CELE_H03A11.2, NLPC_P60 domain-containing protein, Caenorhabditis elegans

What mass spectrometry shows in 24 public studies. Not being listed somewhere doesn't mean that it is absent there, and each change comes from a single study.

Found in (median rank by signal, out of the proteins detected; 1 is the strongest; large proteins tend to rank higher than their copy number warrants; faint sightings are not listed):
whole organism  rank 620 of 4100 (6 studies, 93 to 1600)
whole body  rank 790 of 4900 (6 studies, 540 to 870)
dauer larva  rank 700 of 3100 (1 study)
L4 larva  rank 570 of 1700 (1 study)
whole worm  rank 540 of 1400 (1 study)
intestine  rank 700 of 2100 (1 study)
adult worm  rank 690 of 2100 (1 study)
whole animal  rank 1100 of 4700 (4 studies, 820 to 1500)
larva  rank 1000 of 3300 (1 study)
young adult  rank 3500 of 5400 (1 study)

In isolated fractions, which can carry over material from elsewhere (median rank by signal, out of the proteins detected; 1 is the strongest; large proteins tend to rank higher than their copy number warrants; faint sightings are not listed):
whole-animal lysate, soluble fraction  rank 750 of 4000 (1 study)
whole-animal lysate, insoluble fraction  rank 750 of 2700 (1 study)

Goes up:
adult day 10 vs adult day 1, in single whole adult Caenorhabditis elegans worms: 1.6-fold (n=10)
adult day 5 vs adult day 1, in single whole adult Caenorhabditis elegans worms: 1.6-fold (n=11)
UV-B (60 mJ/cm2, 6 h) vs mock treatment, in whole L1 larvae of Caenorhabditis elegans lin-52(n771) mutants: 1.5-fold (n=5)
day 5 vs day 1 of adulthood, wild type, in whole adult C. elegans worms: 1.6-fold (n=4)
Pseudomonas aeruginosa PA14 infection vs E. coli OP50 in npr-8 mutant worms, in whole adult Caenorhabditis elegans npr-8 mutant worms: 2.4-fold (n=5)

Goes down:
added Sip1 vs no added chaperone, in insoluble fraction of lysate from non-synchronized hsp-17 deletion Caenorhabditis elegans heated at 37 °C: 2.3-fold (n=4)
adult day 12 vs adult day 2, both control RNAi, in whole adult Caenorhabditis elegans worms fed E. coli HT115: 1.5-fold (n=5)

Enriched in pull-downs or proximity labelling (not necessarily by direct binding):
GS::RPM-1 (wild-type or ligase-dead) pull-down vs GS::GFP pull-down, in mixed-stage Caenorhabditis elegans whole-animal lysates, GS-tag affinity purifications: 7-fold (n=6)

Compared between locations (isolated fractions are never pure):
gonad vs intestine, single-worm tissue, in Caenorhabditis elegans: 7.6-fold lower (n=6)
gonad vs intestine, tissue pooled from five worms, in Caenorhabditis elegans: 12-fold lower (n=4)